Title: Homo sapiens GDF5 (Growth/differentiation factor 5)

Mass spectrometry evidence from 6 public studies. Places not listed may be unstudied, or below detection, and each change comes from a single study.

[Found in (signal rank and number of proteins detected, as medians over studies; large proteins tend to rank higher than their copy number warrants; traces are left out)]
- nucleus pulposus: rank 500 of 830 (1 study)
- inner annulus fibrosus: rank 650 of 970 (1 study)
- NCI-H2030 cells: rank 4200 of 7900 (1 study)
- NCI-H1975 cells: rank 4600 of 7900 (1 study)
- BLM cells: rank 4800 of 7700 (1 study)
- LPS141 cells: rank 5200 of 8200 (1 study)

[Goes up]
- human Calu-3 lung adenocarcinoma cells | ancestral SARS-CoV-2 (7 days) vs UV-inactivated ancestral virus | 1.3× (n=3)

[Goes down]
- concentrated conditioned medium of human bone marrow-derived multipotent stromal cells cultured in serum-free medium | IFN-gamma vs untreated | 3.2× (n=4)
- culture medium of human kidney PDGFRβ+ mesenchymal cells | TGF-β1 (48 h) vs untreated | 2.6× (n=3)
- culture medium of human kidney PDGFRβ+ mesenchymal cells | TGF-β1 (72 h) vs untreated | 2.3× (n=3)

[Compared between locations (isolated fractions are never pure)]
- laser-microdissected formalin-fixed paraffin-embedded lung sections from people with idiopathic pulmonary fibrosis | blood vessels vs alveoli | 9.5× higher (n=3)